Felis catus SUCLG1 (Succinate--CoA ligase) [A0ABI7VYT2]

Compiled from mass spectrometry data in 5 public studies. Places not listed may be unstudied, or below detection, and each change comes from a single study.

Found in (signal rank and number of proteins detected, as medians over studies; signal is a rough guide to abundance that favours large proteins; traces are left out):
  oocytes; #190 of 3200 (1 study)
  brain; #250 of 1300 (1 study)
  heart; #170 of 530 (1 study)
  skeletal muscle; #420 of 2100 (1 study)
  renal cortex; #710 of 2600 (1 study)
  renal medulla; #720 of 2400 (1 study)